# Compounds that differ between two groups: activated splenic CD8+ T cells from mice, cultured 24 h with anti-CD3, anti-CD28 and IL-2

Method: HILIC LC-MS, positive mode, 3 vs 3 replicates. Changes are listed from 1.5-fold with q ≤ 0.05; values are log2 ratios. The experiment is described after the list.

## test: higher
Hypoxanthine: +4.0, 3/3 agree; Histidine: +3.7, 3/3 agree; Indoleacetic acid: +1.6, 3/3 agree; CAR 16:0: +1.4, 3/3 agree; Phosphoethanolamine: +1.1, 3/3 agree; CAR 18:1: +1.0, 3/3 agree; Indole-3-acetamide: +1.0, 3/3 agree; N-Methyllysine: +0.9, 3/3 agree; 4-Acetamidobutanoic acid: +0.8, 3/3 agree; LPE 22:0: +0.8, 3/3 agree; Phenylpropionylglycine: +0.8, 3/3 agree; Imidazoleacetic acid: +0.8, 3/3 agree; Homoarginine: +0.8, 3/3 agree; Methylhistidine: +0.7, 3/3 agree; Trimethyllysine: +0.7, 3/3 agree; Lysine: +0.7, 3/3 agree; LPC 20:4: +0.6, 3/3 agree; PE 42:9: +0.6, 3/3 agree; Pipecolic acid: +0.6, 3/3 agree; CAR 4:0;OH: +0.6, 3/3 agree; Tryptophan: +0.6, 3/3 agree; Methionine: +0.6, 3/3 agree.

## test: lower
PC 28:0: -2.0, 3/3 agree; N-Acetylglutamine: -1.6, 3/3 agree; CTP: -1.5, 3/3 agree; PS 22:6_22:4: -1.5, 3/3 agree; Glutathione disulfide: -1.5, 3/3 agree; Pro-Ala: -1.5, 3/3 agree; PC 30:0: -1.5, 3/3 agree; PC 16:0/14:0: -1.4, 3/3 agree; Pro-Glu: -1.3, 3/3 agree; Phosphodimethylethanolamine: -1.3, 3/3 agree; PC 30:1: -1.3, 3/3 agree; CMP-N-glycoloylneuraminic acid: -1.2, 3/3 agree; Phosphorylcholine: -1.2, 3/3 agree; UDP-N-acetylglucosamine: -1.2, 3/3 agree; ATP: -1.2, 3/3 agree; GTP: -1.1, 3/3 agree; PE 17:1_18:2: -1.1, 3/3 agree; Thiamine pyrophosphate: -1.1, 3/3 agree; PC 14:0_16:0: -1.0, 3/3 agree; Creatine phosphate: -1.0, 3/3 agree; Methyladenosine monophosphate: -1.0, 3/3 agree; LPE 18:1: -1.0, 3/3 agree; Acetyl-CoA: -0.9, 3/3 agree; GDP: -0.9, 3/3 agree; PC 16:0/16:1: -0.8, 3/3 agree; 5'-Methylthioadenosine: -0.8, 3/3 agree.
Taurine: -0.8, 3/3 agree; LPE O-16:1: -0.8, 3/3 agree; PC 22:6_22:6: -0.8, 3/3 agree; CAR 4:0: -0.8, 3/3 agree; Phosphoserine: -0.8, 3/3 agree; PC 18:0/20:2: -0.7, 3/3 agree; PC 17:0/18:2: -0.7, 3/3 agree; AMP: -0.7, 3/3 agree; PC 16:0/16:0: -0.7, 3/3 agree; Glycerophosphoethanolamine: -0.7, 3/3 agree; LPE 16:0: -0.6, 3/3 agree; Sphingosine: -0.6, 3/3 agree; PC 16:0/18:2: -0.6, 3/3 agree; PC 18:2_18:0: -0.6, 3/3 agree.

The comparison: Pgd knockout vs Pgd flox/flox control. Splenic naive CD8+ T cells from mice with a CD4-Cre-driven deletion of Pgd, and from Cre-negative floxed controls, were activated for 24 hours with anti-CD3, anti-CD28 and IL-2. PGD is the second NADPH-producing step of the oxidative pentose phosphate pathway. Earlier work suggested that PGD limits T cell-mediated immunity, but this study finds it is required for T cell function and anti-tumor immunity. NADPH drives the reduction of glutathione disulfide to glutathione and of cystine to cysteine.

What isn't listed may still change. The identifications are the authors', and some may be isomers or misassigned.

Glutathione disulfide is lower in knockout cells, consistent with reduced glutathione pools. The nucleoside triphosphates ATP, GTP and CTP are lower, while hypoxanthine is strongly raised, pointing to altered purine metabolism. Loss of Pgd depletes mature T cells in the animal, so cells from knockout mice may also differ in their state before activation.